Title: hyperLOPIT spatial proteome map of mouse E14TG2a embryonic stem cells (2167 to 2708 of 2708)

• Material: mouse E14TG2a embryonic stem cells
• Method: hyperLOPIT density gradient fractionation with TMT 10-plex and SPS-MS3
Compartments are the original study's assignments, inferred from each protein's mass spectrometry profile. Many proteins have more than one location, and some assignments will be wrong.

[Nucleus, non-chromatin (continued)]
gene_name	description	note
Sf3b1	Splicing factor 3B subunit 1	
Sf3b3	Splicing factor 3B subunit 3	
Sf3b4	Splicing factor 3B subunit 4	
Sf3b5	Splicing factor 3B subunit 5	
Sf3b6	Splicing factor 3B subunit 6	
Sfpq	Splicing factor, proline- and glutamine-rich	
Sltm	SAFB-like transcription modulator	
Slu7	Pre-mRNA-splicing factor SLU7	
Slx9	Ribosome biogenesis protein SLX9 homolog	
Smc6	Structural maintenance of chromosomes protein 6	
Smndc1	Survival of motor neuron-related-splicing factor 30	
Smu1	WD40 repeat-containing protein SMU1	
Snrnp40	U5 small nuclear ribonucleoprotein 40 kDa protein	
Snrnp70	U1 small nuclear ribonucleoprotein 70 kDa	
Snrpa	U1 small nuclear ribonucleoprotein A	
Snrpa1	U2 small nuclear ribonucleoprotein A'	
Snrpb2	U2 small nuclear ribonucleoprotein B''	
Snrpc	U1 small nuclear ribonucleoprotein C	
Snrpd1	Small nuclear ribonucleoprotein Sm D1	
Snrpd2	Small nuclear ribonucleoprotein Sm D2	
Snrpd3	Small nuclear ribonucleoprotein Sm D3	
Snrpe	Small nuclear ribonucleoprotein E	
Snrpf	Small nuclear ribonucleoprotein F	
Snrpg	Small nuclear ribonucleoprotein G	
Snu13	NHP2-like protein 1	
Snw1	SNW domain-containing protein 1	
Son	Protein SON	
Spin1	Spindlin-1	
Spout1	28S rRNA (uridine-N(3))-methyltransferase	
Srek1	Splicing regulatory glutamine/lysine-rich protein 1	
Srfbp1	Serum response factor-binding protein 1	annotated in UniProt as cytoplasm and perinuclear region
Srrm1	Serine/arginine repetitive matrix protein 1	
Srsf1	Serine/arginine-rich splicing factor 1	
Srsf10	Serine/arginine-rich splicing factor 10	
Srsf3	Serine/arginine-rich splicing factor 3	
Srsf7	Serine/arginine-rich splicing factor 7	
Srsf9	Serine/arginine-rich splicing factor 9	
Strbp	Spermatid perinuclear RNA-binding protein	annotated in UniProt as cytoplasm and cytoskeleton
Sugp1	SURP and G-patch domain-containing protein 1	
Surf6	Surfeit locus protein 6	
Syf2	Pre-mRNA-splicing factor SYF2	
Sympk	Symplekin	
Tardbp	TAR DNA-binding protein 43	
Tbl3	Transducin beta-like protein 3	
Tent2	Poly(A) RNA polymerase GLD2	
Tex10	Testis-expressed protein 10	
Thoc1	THO complex subunit 1	
Thoc2	THO complex subunit 2	
Thoc5	THO complex subunit 5 homolog	
Thoc6	THO complex subunit 6 homolog	
Thrap3	Thyroid hormone receptor-associated protein 3	
Tial1	Nucleolysin TIAR	
Tox4	TOX high mobility group box family member 4	
Tra2a	Transformer-2 protein homolog alpha	
Tra2b	Transformer-2 protein homolog beta	
Trim24	Transcription intermediary factor 1-alpha	
Trir	Telomerase RNA component interacting RNase	
U2af1	Splicing factor U2AF 35 kDa subunit	
U2af2	Splicing factor U2AF 65 kDa subunit	
U2surp	U2 snRNP-associated SURP motif-containing protein	
Urb1	Nucleolar pre-ribosomal-associated protein 1	
Usp36	Ubiquitin carboxyl-terminal hydrolase 36	
Usp39	Ubiquitin carboxyl-terminal hydrolase 39	
Utp11	Probable U3 small nucleolar RNA-associated protein 11	
Utp14a	U3 small nucleolar RNA-associated protein 14 homolog A	
Utp15	U3 small nucleolar RNA-associated protein 15 homolog	
Utp18	U3 small nucleolar RNA-associated protein 18 homolog	
Utp20	Small subunit processome component 20 homolog	
Utp23	rRNA-processing protein UTP23 homolog	
Utp25	U3 small nucleolar RNA-associated protein 25 homolog	
Utp3	Something about silencing protein 10	
Utp4	U3 small nucleolar RNA-associated protein 4 homolog	
Utp6	U3 small nucleolar RNA-associated protein 6 homolog	
Virma	Protein virilizer homolog	
Wbp11	WW domain-binding protein 11	
Wdr12	Ribosome biogenesis protein WDR12	
Wdr18	WD repeat-containing protein 18	
Wdr3	WD repeat-containing protein 3	
Wdr33	pre-mRNA 3' end processing protein WDR33	
Wdr43	WD repeat-containing protein 43	
Wdr46	WD repeat-containing protein 46	
Wdr74	WD repeat-containing protein 74	
Wdr82	WD repeat-containing protein 82	
Wdr89	WD repeat-containing protein 89	
Wtap	Pre-mRNA-splicing regulator WTAP	
Xab2	Pre-mRNA-splicing factor SYF1	
Xrn2	5'-3' exoribonuclease 2	
Ylpm1	YLP motif-containing protein 1	
Zc3h14	Zinc finger CCCH domain-containing protein 14	
Zc3h18	Zinc finger CCCH domain-containing protein 18	
Zc3h4	Zinc finger CCCH domain-containing protein 4	
Zc3h8	Zinc finger CCCH domain-containing protein 8	
Zcchc9	Zinc finger CCHC domain-containing protein 9	
Zfp120	Zinc finger protein 120	
Zfp2	Zinc finger protein ZFP2	
Zfp37	Zinc finger protein 37	
Zfr	Zinc finger RNA-binding protein	
Zmat2	Zinc finger matrin-type protein 2	
Znf106	Zinc finger protein 106	
Znf281	Zinc finger protein 281	
Znf532	Zinc finger protein 532	
Zscan26	Zinc finger and SCAN domain-containing protein 26	

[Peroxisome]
gene_name	description
Abcd3	ATP-binding cassette sub-family D member 3
Acaa1a	3-ketoacyl-CoA thiolase A, peroxisomal
Acad11	Acyl-CoA dehydrogenase family member 11
Acbd5	Acyl-CoA-binding domain-containing protein 5
Acot8	Acyl-coenzyme A thioesterase 8
Acox3	Peroxisomal acyl-coenzyme A oxidase 3
Agps	Alkyldihydroxyacetonephosphate synthase, peroxisomal
Amacr	Alpha-methylacyl-CoA racemase
Cat	Catalase
Decr2	Peroxisomal 2,4-dienoyl-CoA reductase [(3E)-enoyl-CoA-producing]
Far1	Fatty acyl-CoA reductase 1
Gnpat	Dihydroxyacetone phosphate acyltransferase
Hacl1	2-hydroxyacyl-CoA lyase 1
Hsd17b4	Peroxisomal multifunctional enzyme type 2
Lonp2	Lon protease homolog 2, peroxisomal
Pecr	Peroxisomal trans-2-enoyl-CoA reductase
Pex1	Peroxisomal ATPase PEX1
Pex11b	Peroxisomal membrane protein 11B
Pex13	Peroxisomal membrane protein PEX13
Pex14	Peroxisomal membrane protein PEX14
Pex16	Peroxisomal membrane protein PEX16
Pex3	Peroxisomal biogenesis factor 3
Pipox	Peroxisomal sarcosine oxidase
Scp2	Sterol carrier protein 2
Slc25a17	Peroxisomal membrane protein PMP34

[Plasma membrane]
gene	name	note
Abca1	Phospholipid-transporting ATPase ABCA1	
Abcb1b	ATP-dependent translocase ABCB1	
Abcc1	Multidrug resistance-associated protein 1	
Abcg2	Broad substrate specificity ATP-binding cassette transporter ABCG2	
Abi1	Abl interactor 1	annotated in UniProt as cytoplasm and nucleus
Adam10	Disintegrin and metalloproteinase domain-containing protein 10	
Adam17	Disintegrin and metalloproteinase domain-containing protein 17	
Adcy3	Adenylate cyclase type 3	
Adcy9	Adenylate cyclase type 9	
Adgrl1	Adhesion G protein-coupled receptor L1	
Adgrl2	Adhesion G protein-coupled receptor L2	
Adipor1	Adiponectin receptor protein 1	
Afdn	Afadin	
Alpl	Alkaline phosphatase, tissue-nonspecific isozyme	
Ano6	Anoctamin-6	
Anpep	Aminopeptidase N	
Arf6	ADP-ribosylation factor 6	
Arhgap12	Rho GTPase-activating protein 12	
Arhgap39	Rho GTPase-activating protein 39	annotated in UniProt as nucleus
Arl13b	ADP-ribosylation factor-like protein 13B	annotated in UniProt as cell projection and cilium membrane
Arl15	ADP-ribosylation factor-like protein 15	
Arvcf	Splicing regulator ARVCF	
Asap2	Arf-GAP with SH3 domain, ANK repeat and PH domain-containing protein 2	
Atp13a3	Polyamine-transporting ATPase 13A3	annotated in UniProt as recycling endosome membrane and early endosome membrane
Atp1a1	Sodium/potassium-transporting ATPase subunit alpha-1	
Atp1a1/Atp1a3/Atp1a2	Sodium/potassium-transporting ATPase subunit alpha-1	
Atp1a1/Atp1a3/Atp1a2/…	Sodium/potassium-transporting ATPase subunit alpha-1	
Atp1a3	Sodium/potassium-transporting ATPase subunit alpha-3	
Atp1b1	Sodium/potassium-transporting ATPase subunit beta-1	
Atp1b2	Sodium/potassium-transporting ATPase subunit beta-2	
Atp1b3	Sodium/potassium-transporting ATPase subunit beta-3	
Atp2b2	Plasma membrane calcium-transporting ATPase 2	
Atp8b2	Phospholipid-transporting ATPase ID	
Baiap2	BAR/IMD domain-containing adapter protein 2	annotated in UniProt as cytoplasm and membrane
Baiap2l1	BAR/IMD domain-containing adapter protein 2-like 1	annotated in UniProt as cytoplasm and cytoskeleton
Basp1	Brain acid soluble protein 1	
Bcam	Basal cell adhesion molecule	
Bcr	Breakpoint cluster region protein	annotated in UniProt as postsynaptic density and cell projection
Bmpr1a	Bone morphogenetic protein receptor type-1A	
Brk1	Protein BRICK1	annotated in UniProt as cytoplasm and cytoskeleton
Bsg	Basigin	
Cadm1	Cell adhesion molecule 1	
Camkv	CaM kinase-like vesicle-associated protein	
Capn5	Calpain-5	
Carmil1	F-actin-uncapping protein LRRC16A	
Cask	Peripheral plasma membrane protein CASK	
Ccm2	Cerebral cavernous malformations protein 2 homolog	annotated in UniProt as cytoplasm
Ccny	Cyclin-Y	
Cd109	CD109 antigen	
Cd151	CD151 antigen	
Cd276	CD276 antigen	
Cd38	ADP-ribosyl cyclase/cyclic ADP-ribose hydrolase 1	
Cd40	Tumor necrosis factor receptor superfamily member 5	
Cd47	Leukocyte surface antigen CD47	
Cd55	Complement decay-accelerating factor, GPI-anchored	
Cd59a	CD59A glycoprotein	
Cd81	CD81 antigen	
Cdh1	Cadherin-1	
Cdk16	Cyclin-dependent kinase 16	
Ceacam1	Cell adhesion molecule CEACAM1	
Chmp6	Charged multivesicular body protein 6	annotated in UniProt as endomembrane system and endosome membrane
Cldn4	Claudin-4	
Cldnd1	Claudin domain-containing protein 1	
Clic4	Chloride intracellular channel protein 4	
Cnp	2',3'-cyclic-nucleotide 3'-phosphodiesterase	
Cntfr	Ciliary neurotrophic factor receptor subunit alpha	
Cr1l	Complement component receptor 1-like protein	
Csnk1g1	Casein kinase I isoform gamma-1	annotated in UniProt as cytoplasm
Csnk1g3	Casein kinase I isoform gamma-3	annotated in UniProt as cytoplasm
Ctdsp1	Carboxy-terminal domain RNA polymerase II polypeptide A small phosphatase 1	annotated in UniProt as nucleus
Ctdsp2	Carboxy-terminal domain RNA polymerase II polypeptide A small phosphatase 2	annotated in UniProt as nucleus
Ctnna1	Catenin alpha-1	
Ctnnal1	Alpha-catulin	
Ctnnb1	Catenin beta-1	
Ctnnb1/Jup	Catenin beta-1	
Ctnnd1	Catenin delta-1	
Cxadr	Coxsackievirus and adenovirus receptor homolog	
Cyfip1	Cytoplasmic FMR1-interacting protein 1	annotated in UniProt as cytoplasm and perinuclear region
Cyfip2	Cytoplasmic FMR1-interacting protein 2	annotated in UniProt as cytoplasm and nucleus
Daam1	Disheveled-associated activator of morphogenesis 1	annotated in UniProt as cytoplasm and cytoskeleton
Dag1	Dystroglycan 1	
Dcbld2	Discoidin, CUB and LCCL domain-containing protein 2	
Dcun1d3	DCN1-like protein 3	
Dip2a	Disco-interacting protein 2 homolog A	
Dip2b	Disco-interacting protein 2 homolog B	annotated in UniProt as cell projection and dendrite
Dlg1	Disks large homolog 1	
Dmd	Dystrophin	
Dnajc5	DnaJ homolog subfamily C member 5	
Dock11	Dedicator of cytokinesis protein 11	
Dock9	Dedicator of cytokinesis protein 9	annotated in UniProt as endomembrane system
Dpp4	Dipeptidyl peptidase 4	
Dsg2	Desmoglein-2	
Dtna	Dystrobrevin alpha	
Eda2r	Tumor necrosis factor receptor superfamily member 27	
Efnb1	Ephrin-B1	
Efr3a	Protein EFR3 homolog A	
Emb	Embigin	
Eng	Endoglin	
Enpp3	Ectonucleotide pyrophosphatase/phosphodiesterase family member 3	
Epb41	Protein 4.1	annotated in UniProt as nucleus and cytoplasm
Epb41l2	Band 4.1-like protein 2	
Epb41l3	Band 4.1-like protein 3	
Epb41l4a	Band 4.1-like protein 4A	annotated in UniProt as cytoplasm and cytoskeleton
Epb41l5	Band 4.1-like protein 5	
Epcam	Epithelial cell adhesion molecule	
Epha2	Ephrin type-A receptor 2	
Epha4	Ephrin type-A receptor 4	
Ephb2	Ephrin type-B receptor 2	
Ephb2/Epha2/Ephb4/…	Ephrin type-B receptor 2	
Ephb3	Ephrin type-B receptor 3	
Ephb4	Ephrin type-B receptor 4	
Ephb4/Ephb3	Ephrin type-B receptor 4	
Eras	GTPase ERas	
Erbb2	Receptor tyrosine-protein kinase erbB-2	
Erbb3	Receptor tyrosine-protein kinase erbB-3	
Erbin	Erbin	
Exoc2	Exocyst complex component 2	annotated in UniProt as midbody and midbody ring
Exoc8	Exocyst complex component 8	annotated in UniProt as cytoplasm and perinuclear region
Ezr	Ezrin	
F11r	Junctional adhesion molecule A	
Fam234a	Protein FAM234A	
Farp2	FERM, ARHGEF and pleckstrin domain-containing protein 2	
Fbxl20	F-box/LRR-repeat protein 20	annotated in UniProt as cytoplasm
Fermt2	Fermitin family homolog 2	
Fgd5	FYVE, RhoGEF and PH domain-containing protein 5	annotated in UniProt as cytoplasm and cytoskeleton
Fgfr1	Fibroblast growth factor receptor 1	
Flot2	Flotillin-2	
Fmnl2	Formin-like protein 2	
Fmnl3	Formin-like protein 3	
Folr1	Folate receptor alpha	
Fxyd6	FXYD domain-containing ion transport regulator 6	
Fyco1	FYVE and coiled-coil domain-containing protein 1	annotated in UniProt as cytoplasmic vesicle and autophagosome
Gab1	GRB2-associated-binding protein 1	
Gap43	Neuromodulin	
Glipr2	Golgi-associated plant pathogenesis-related protein 1	annotated in UniProt as Golgi
Gna11	Guanine nucleotide-binding protein subunit alpha-11	
Gna12	Guanine nucleotide-binding protein subunit alpha-12	
Gna13	Guanine nucleotide-binding protein subunit alpha-13	
Gna14	Guanine nucleotide-binding protein subunit alpha-14	
Gnai1	Guanine nucleotide-binding protein G(i) subunit alpha-1	
Gnai2	Guanine nucleotide-binding protein G(i) subunit alpha-2	
Gnai3	Guanine nucleotide-binding protein G(i) subunit alpha-3	
Gnai3/Gnai1/Gnai2	Guanine nucleotide-binding protein G(i) subunit alpha-3	
Gnai3/Gnai1/Gnao1/…	Guanine nucleotide-binding protein G(i) subunit alpha-3	
Gnao1	Guanine nucleotide-binding protein G(o) subunit alpha	
Gnaq	Guanine nucleotide-binding protein G(q) subunit alpha	
Gnas	Guanine nucleotide-binding protein G(s) subunit alpha isoforms short	
Gnb1	Guanine nucleotide-binding protein G(I)/G(S)/G(T) subunit beta-1	
Gnb2	Guanine nucleotide-binding protein G(I)/G(S)/G(T) subunit beta-2	
Gnb2/Gnb1/Gnb4/…	Guanine nucleotide-binding protein G(I)/G(S)/G(T) subunit beta-2	
Gnb4	Guanine nucleotide-binding protein subunit beta-4	
Gng2	Guanine nucleotide-binding protein G(I)/G(S)/G(O) subunit gamma-2	
Gng5	Guanine nucleotide-binding protein G(I)/G(S)/G(O) subunit gamma-5	
Golga7	Golgin subfamily A member 7	annotated in UniProt as Golgi
Gpa33	Cell surface A33 antigen	
Gpc1	Glypican-1	
Gpc4	Glypican-4	
Grtp1	Growth hormone-regulated TBC protein 1	
Hck	Tyrosine-protein kinase HCK	
Hras	GTPase HRas	
Hras/Kras	GTPase HRas	
Hycc1	Hyccin	
Icam1	Intercellular adhesion molecule 1	
Igf1r	Insulin-like growth factor 1 receptor	
Igsf3	Immunoglobulin superfamily member 3	
Igsf8	Immunoglobulin superfamily member 8	
Ilk	Scaffold protein ILK	
Insr	Insulin receptor	
Iqgap1	Ras GTPase-activating-like protein IQGAP1	
Itga3	Integrin alpha-3	
Itga5	Integrin alpha-5	
Itga6	Integrin alpha-6	
Itgav	Integrin alpha-V	
Itgb1	Integrin beta-1	
Itgb5	Integrin beta-5	
Jak1	Tyrosine-protein kinase JAK1	annotated in UniProt as endomembrane system
Jam2	Junctional adhesion molecule B	
Jup	Junction plakoglobin	
Jup/Ctnnb1	Junction plakoglobin	
Kdf1	Keratinocyte differentiation factor 1	
Kirrel1	Kin of IRRE-like protein 1	
Kirrel2	Kin of IRRE-like protein 2	
Kit	Mast/stem cell growth factor receptor Kit	
Kras	GTPase KRas	
Krit1	Krev interaction trapped protein 1	
Lin7c	Protein lin-7 homolog C	
Litaf	Lipopolysaccharide-induced tumor necrosis factor-alpha factor homolog	
Llgl1	Lethal(2) giant larvae protein homolog 1	annotated in UniProt as early endosome membrane and Golgi
Llgl2	LLGL scribble cell polarity complex component 2	annotated in UniProt as cytoplasm
Lrrc1	Leucine-rich repeat-containing protein 1	annotated in UniProt as cytoplasm and membrane
Lrrc57	Leucine-rich repeat-containing protein 57	
Lsr	Lipolysis-stimulated lipoprotein receptor	
Lyn	Tyrosine-protein kinase Lyn	
Map4k4	Mitogen-activated protein kinase kinase kinase kinase 4	annotated in UniProt as cytoplasm
Marcksl1	MARCKS-related protein	
Mcam	Cell surface glycoprotein MUC18	
Mfap3	Microfibril-associated glycoprotein 3	
Mgrn1	E3 ubiquitin-protein ligase MGRN1	
Mme	Neprilysin	
Mmp14	Matrix metalloproteinase-14	
Mpp2	MAGUK p55 subfamily member 2	annotated in UniProt as cell projection and dendrite
Mpp7	MAGUK p55 subfamily member 7	
Mpzl1	Myelin protein zero-like protein 1	
Mpzl2	Myelin protein zero-like protein 2	
Mras	Ras-related protein M-Ras	
Msn	Moesin	
Mtss1	Protein MTSS 1	annotated in UniProt as cytoplasm and cytoskeleton
Myo10	Unconventional myosin-X	annotated in UniProt as cytoplasm and cytosol
Myo1b	Unconventional myosin-Ib	
Myo1c	Unconventional myosin-Ic	annotated in UniProt as cytoplasm and nucleus
Myo1d	Unconventional myosin-Id	
Ncam1	Neural cell adhesion molecule 1	
Nckap1	Nck-associated protein 1	
Nectin2	Nectin-2	
Nectin3	Nectin-3	
Neu3	Sialidase-3	
Nf1	Neurofibromin	
Nf2	Merlin	
Nherf1	Na(+)/H(+) exchange regulatory cofactor NHE-RF1	
Nhsl3	NHS-like protein 3	
Niban1	Protein Niban 1	annotated in UniProt as cytoplasm and membrane
Notch1	Neurogenic locus notch homolog protein 1	
Notch2	Neurogenic locus notch homolog protein 2	
Nptn	Neuroplastin	
Nradd	Death domain-containing membrane protein NRADD	
Nras	GTPase NRas	
P0C913	Overexpressed in colon carcinoma 1 protein homolog	
Pacsin3	Protein kinase C and casein kinase II substrate protein 3	
Pald1	Paladin	annotated in UniProt as cytoplasm and cytosol
Palm	Paralemmin-1	
Palm3	Paralemmin-3	
Pals1	Protein PALS1	
Pals2	Protein PALS2	
Pard6b	Partitioning defective 6 homolog beta	
Parvb	Beta-parvin	
Pdzd4	PDZ domain-containing protein 4	annotated in UniProt as cytoplasm and cell cortex
Pecam1	Platelet endothelial cell adhesion molecule	
Pik3ca	Phosphatidylinositol 4,5-bisphosphate 3-kinase catalytic subunit alpha isoform	
Pip5k1a	Phosphatidylinositol 4-phosphate 5-kinase type-1 alpha	
Pip5k1c	Phosphatidylinositol 4-phosphate 5-kinase type-1 gamma	
Pkn2	Serine/threonine-protein kinase N2	
Pkp4	Plakophilin-4	
Plcb3	1-phosphatidylinositol 4,5-bisphosphate phosphodiesterase beta-3	annotated in UniProt as cytoplasm and membrane
Plcd1	1-phosphatidylinositol 4,5-bisphosphate phosphodiesterase delta-1	
Plcd3	1-phosphatidylinositol 4,5-bisphosphate phosphodiesterase delta-3	
Plscr1	Phospholipid scramblase 1	
Plscr3	Phospholipid scramblase 3	annotated in UniProt as mitochondrion and nucleus
Plxna1	Plexin-A1	
Plxnb1	Plexin-B1	
Plxnb2	Plexin-B2	
Ppic	Peptidyl-prolyl cis-trans isomerase C	annotated in UniProt as cytoplasm
Ppp1r18	Phostensin	annotated in UniProt as cytoplasm and cytoskeleton
Prkaca	cAMP-dependent protein kinase catalytic subunit alpha	
Prkacb	cAMP-dependent protein kinase catalytic subunit beta	
Prkar1a	cAMP-dependent protein kinase type I-alpha regulatory subunit	
Prkci	Protein kinase C iota type	annotated in UniProt as cytoplasm and membrane
Prkx	cAMP-dependent protein kinase catalytic subunit PRKX	annotated in UniProt as cytoplasm and nucleus
Psen1	Presenilin-1	
Ptgfrn	Prostaglandin F2 receptor negative regulator	annotated in UniProt as endoplasmic reticulum and Golgi
Ptk7	Inactive tyrosine-protein kinase 7	
Ptpn13	Tyrosine-protein phosphatase non-receptor type 13	annotated in UniProt as cytoplasm and cytoskeleton
Ptprf	Receptor-type tyrosine-protein phosphatase F	
Ptprg	Receptor-type tyrosine-protein phosphatase gamma	
Ptprj	Receptor-type tyrosine-protein phosphatase eta	
Ptprk	Receptor-type tyrosine-protein phosphatase kappa	
Ptprs	Receptor-type tyrosine-protein phosphatase S	
Q9CPS8	Small membrane A-kinase anchor protein	
Rab23	Ras-related protein Rab-23	
Rab34	Ras-related protein Rab-34	annotated in UniProt as cytoplasm and Golgi
Rab35	Ras-related protein Rab-35	
Rac1	Ras-related C3 botulinum toxin substrate 1	
Raet1a	Retinoic acid early-inducible protein 1-alpha	
Rala	Ras-related protein Ral-A	
Rala/Ralb	Ras-related protein Ral-A	
Ralb	Ras-related protein Ral-B	
Rap1a	Ras-related protein Rap-1A	
Rap1b	Ras-related protein Rap-1b	
Rap1b/Rap1a	Ras-related protein Rap-1b	
Rap2b	Ras-related protein Rap-2b	annotated in UniProt as recycling endosome membrane
Rap2b/Rap2c/Rap2a	Ras-related protein Rap-2b	annotated in UniProt as recycling endosome membrane
Rap2c	Ras-related protein Rap-2c	annotated in UniProt as cytoplasm and recycling endosome membrane
Rap2c/Rap2a	Ras-related protein Rap-2c	annotated in UniProt as cytoplasm and recycling endosome membrane
Rasa2	Ras GTPase-activating protein 2	
Rasa3	Ras GTPase-activating protein 3	
Rdx	Radixin	
Rdx/Ezr/Msn	Radixin	
Reck	Reversion-inducing cysteine-rich protein with Kazal motifs	
Rell1	RELT-like protein 1	
Rgs19	Regulator of G-protein signaling 19	
Rhbdf2	Inactive rhomboid protein 2	annotated in UniProt as endoplasmic reticulum
Rhob	Rho-related GTP-binding protein RhoB	
Rhof	Rho-related GTP-binding protein RhoF	
Rhog	Rho-related GTP-binding protein RhoG	
Rnd3	Rho-related GTP-binding protein RhoE	annotated in UniProt as Golgi
Rnf149	E3 ubiquitin-protein ligase RNF149	
Robo1	Roundabout homolog 1	
Ror1	Inactive tyrosine-protein kinase transmembrane receptor ROR1	
Ror2	Tyrosine-protein kinase transmembrane receptor ROR2	
Rp2	Protein XRP2	
Rras	Ras-related protein R-Ras	
Rras2	Ras-related protein R-Ras2	
Rras2/Rras	Ras-related protein R-Ras2	
Rspry1	RING finger and SPRY domain-containing protein 1	
Scrib	Protein scribble homolog	
Sh3bp4	SH3 domain-binding protein 4	
Slc12a2	Solute carrier family 12 member 2	
Slc15a1	Solute carrier family 15 member 1	
Slc16a1	Monocarboxylate transporter 1	
Slc16a3	Monocarboxylate transporter 4	
Slc1a4	Neutral amino acid transporter A	
Slc1a5	Neutral amino acid transporter B(0)	
Slc26a2	Sulfate transporter	
Slc29a1	Equilibrative nucleoside transporter 1	
Slc29a2	Equilibrative nucleoside transporter 2	
Slc2a1	Solute carrier family 2, facilitated glucose transporter member 1	
Slc2a3	Solute carrier family 2, facilitated glucose transporter member 3	
Slc30a1	Proton-coupled zinc antiporter SLC30A1	
Slc31a1	High affinity copper uptake protein 1	
Slc38a4	Sodium-coupled neutral amino acid transporter 4	
Slc39a10	Zinc transporter ZIP10	
Slc39a6	Zinc transporter ZIP6	
Slc3a2	Amino acid transporter heavy chain SLC3A2	
Slc43a1	Large neutral amino acids transporter small subunit 3	
Slc43a2	Large neutral amino acids transporter small subunit 4	
Slc44a1	Choline transporter-like protein 1	
Slc44a2	Choline transporter-like protein 2	
Slc45a4	Solute carrier family 45 member 4	
Slc4a2	Anion exchange protein 2	
Slc52a2	Solute carrier family 52, riboflavin transporter, member 2	
Slc5a6	Sodium-dependent multivitamin transporter	
Slc6a6	Sodium- and chloride-dependent taurine transporter	
Slc7a1	High affinity cationic amino acid transporter 1	
Slc7a5	Large neutral amino acids transporter small subunit 1	
Smpdl3b	Acid sphingomyelinase-like phosphodiesterase 3b	
Snap23	Synaptosomal-associated protein 23	
Snta1	Alpha-1-syntrophin	
Sntb2	Beta-2-syntrophin	
Specc1	Cytospin-B	annotated in UniProt as nucleus and membrane
Spn	Leukosialin	
Spred2	Sprouty-related, EVH1 domain-containing protein 2	
Src	Proto-oncogene tyrosine-protein kinase Src	
Srgap2	SLIT-ROBO Rho GTPase-activating protein 2	
Srgap3	SLIT-ROBO Rho GTPase-activating protein 3	
Stk16	Serine/threonine-protein kinase 16	annotated in UniProt as cytoplasm and perinuclear region
Stx3	Syntaxin-3	
Stx4	Syntaxin-4	
Stxbp1	Syntaxin-binding protein 1	annotated in UniProt as cytoplasm and cytosol
Stxbp2	Syntaxin-binding protein 2	
Stxbp3	Syntaxin-binding protein 3	
Susd2	Sushi domain-containing protein 2	
Syt7	Synaptotagmin-7	
Taok1	Serine/threonine-protein kinase TAO1	annotated in UniProt as cytoplasm
Taok2	Serine/threonine-protein kinase TAO2	annotated in UniProt as cytoplasmic vesicle membrane and cytoplasm
Taok3	Serine/threonine-protein kinase TAO3	
Tbc1d10a	TBC1 domain family member 10A	annotated in UniProt as cell projection and microvillus
Tbc1d10b	TBC1 domain family member 10B	annotated in UniProt as cytoplasm
Thy1	Thy-1 membrane glycoprotein	
Tln2	Talin-2	
Tlnrd1	Talin rod domain-containing protein 1	
Tlr2	Toll-like receptor 2	
Tmem185b	Transmembrane protein 185B	
Tmem237	Transmembrane protein 237	
Tnfrsf10b	Tumor necrosis factor receptor superfamily member 10B	
Tnfrsf22	Tumor necrosis factor receptor superfamily member 22	
Trpm4	Transient receptor potential cation channel subfamily M member 4	
Tspan14	Tetraspanin-14	
Txnip	Thioredoxin-interacting protein	annotated in UniProt as cytoplasm
Ube2f	NEDD8-conjugating enzyme UBE2F	
Ubl3	Ubiquitin-like protein 3	
Ubtd1	Ubiquitin domain-containing protein 1	
Usp12	Ubiquitin carboxyl-terminal hydrolase 12	
Usp46	Ubiquitin carboxyl-terminal hydrolase 46	annotated in UniProt as cytoplasm
Usp6nl	USP6 N-terminal-like protein	annotated in UniProt as Golgi and cytoplasmic vesicle
Vangl1	Vang-like protein 1	
Vangl2	Vang-like protein 2	
Wasf2	Actin-binding protein WASF2	
Wasf3	Actin-binding protein WASF3	annotated in UniProt as cytoplasm and cytoskeleton
Wdr20	WD repeat-containing protein 20	annotated in UniProt as cytoplasm and nucleus
Wwp2	NEDD4-like E3 ubiquitin-protein ligase WWP2	annotated in UniProt as nucleus
Yes1	Tyrosine-protein kinase Yes	
Zdhhc5	Palmitoyltransferase ZDHHC5	

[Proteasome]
gene_name	protein
Adrm1	Proteasomal ubiquitin receptor ADRM1
Psma1	Proteasome subunit alpha type-1
Psma2	Proteasome subunit alpha type-2
Psma3	Proteasome subunit alpha type-3
Psma4	Proteasome subunit alpha type-4
Psma5	Proteasome subunit alpha type-5
Psma6	Proteasome subunit alpha type-6
Psma7	Proteasome subunit alpha type-7
Psmb1	Proteasome subunit beta type-1
Psmb2	Proteasome subunit beta type-2
Psmb3	Proteasome subunit beta type-3
Psmb4	Proteasome subunit beta type-4
Psmb5	Proteasome subunit beta type-5
Psmb6	Proteasome subunit beta type-6
Psmb7	Proteasome subunit beta type-7
Psmc1	26S proteasome regulatory subunit 4
Psmc2	26S proteasome regulatory subunit 7
Psmc3	26S proteasome regulatory subunit 6A
Psmc4	26S proteasome regulatory subunit 6B
Psmc5	26S proteasome regulatory subunit 8
Psmc6	26S proteasome regulatory subunit 10B
Psmd1	26S proteasome non-ATPase regulatory subunit 1
Psmd11	26S proteasome non-ATPase regulatory subunit 11
Psmd12	26S proteasome non-ATPase regulatory subunit 12
Psmd13	26S proteasome non-ATPase regulatory subunit 13
Psmd2	26S proteasome non-ATPase regulatory subunit 2
Psmd3	26S proteasome non-ATPase regulatory subunit 3
Psmd5	26S proteasome non-ATPase regulatory subunit 5
Psmd6	26S proteasome non-ATPase regulatory subunit 6
Psmd7	26S proteasome non-ATPase regulatory subunit 7
Psmd8	26S proteasome non-ATPase regulatory subunit 8
Psme2	Proteasome activator complex subunit 2
Psme4	Proteasome activator complex subunit 4
Txnl1	Thioredoxin-like protein 1